Title: CDC12, Cell division control protein 12 in Saccharomyces cerevisiae

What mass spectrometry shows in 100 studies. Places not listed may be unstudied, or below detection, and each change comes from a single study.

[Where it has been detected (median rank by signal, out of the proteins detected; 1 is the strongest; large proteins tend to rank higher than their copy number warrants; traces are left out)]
cultured cells — rank 670 of 3000 (85 studies, middle half 550 to 790)
meiotic cells — rank 640 of 2600 (1 study)
colonies — rank 800 of 2500 (1 study)

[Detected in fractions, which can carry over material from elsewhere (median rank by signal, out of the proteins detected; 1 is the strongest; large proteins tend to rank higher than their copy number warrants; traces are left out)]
cultured cells, crude membranes — rank 220 of 3500 (1 study)
cultured cells, mitochondria — rank 340 of 3500 (2 studies, 210 to 460)
cultured cells, 6,000 g pellet — rank 400 of 4000 (1 study)
cultured cells, nucleus — rank 390 of 3400 (2 studies, 260 to 520)
cultured cells, pellet fraction (high molecular weight complexes) — rank 200 of 830 (1 study)
cultured cells, 12,000 g pellet — rank 440 of 3600 (1 study)
cultured cells, vacuoles — rank 270 of 1200 (3 studies, 250 to 310)
cultured cells, insoluble fraction — rank 480 of 3000 (2 studies, 450 to 500)
cultured cells, 1,000 g pellet — rank 590 of 3900 (1 study)
cultured cells, 3,000 g pellet — rank 610 of 3900 (1 study)
cultured cells, soluble fraction — rank 560 of 2700 (1 study)
cultured cells, chromatin — rank 760 of 4300 (2 studies, 720 to 810)
cultured cells, 24,000 g pellet — rank 890 of 3400 (1 study)

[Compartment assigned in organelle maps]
plasma membrane — yeast cells

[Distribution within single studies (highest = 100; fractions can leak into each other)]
fractions of cultured cells: crude membranes 100, whole 47, ER membranes, Rtn1 immunoisolation 23, carbonate-washed membranes 20
fractions of cultured cells: 30 kDa filter retentate 100, 50 kDa filter retentate 54, 100 kDa filter retentate 19
fractions of cultured cells: 6,000 g pellet 100, 1,000 g pellet 72, 12,000 g pellet 72, 3,000 g pellet 69, down to cytosol 11

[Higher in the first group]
42 °C for 30 min then recovery at 25 °C vs 25 °C, in soluble fraction of Saccharomyces cerevisiae cultures: 1.8× (n=3)
nitrogen limitation (C/N 50) vs carbon limitation, in Saccharomyces cerevisiae chemostat cultures at dilution rate 0.2 per hour: 1.4× (n=2)
Sam37 S194E,S199E,T201E phosphomimetic mutant vs wild type, both at 37 °C, in mitochondria isolated from Saccharomyces cerevisiae YPH499 cells: 1.7× (n=4)

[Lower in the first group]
10 mM 3-AT (15 min) vs untreated, monosome fraction, in sucrose gradient fractions of formaldehyde-crosslinked cytoplasmic extracts from Saccharomyces cerevisiae BY4741 cells: 3.6× (n=4)

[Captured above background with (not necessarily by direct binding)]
eGFP-Atg8 pull-down vs untagged control, in anti-GFP pull-downs from rapamycin-treated Saccharomyces cerevisiae cells: 2.1× (n=4)

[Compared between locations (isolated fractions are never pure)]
pellet vs supernatant fraction, unstressed, in high-speed sedimentation fractions of cross-linked lysate of Saccharomyces cerevisiae cells expressing Myc-tagged Tpk3: 3.6× higher (n=3)

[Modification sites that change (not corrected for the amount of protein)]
S337 phosphorylation (P32468): nitrogen starvation vs exponential growth, wild type, in Saccharomyces cerevisiae wild-type cells grown in synthetic dextrose complete medium: 2× lower (n=6)
T326 phosphorylation (P32468): nitrogen starvation vs exponential growth, wild type, in Saccharomyces cerevisiae wild-type cells grown in synthetic dextrose complete medium: 1.7× lower (n=6)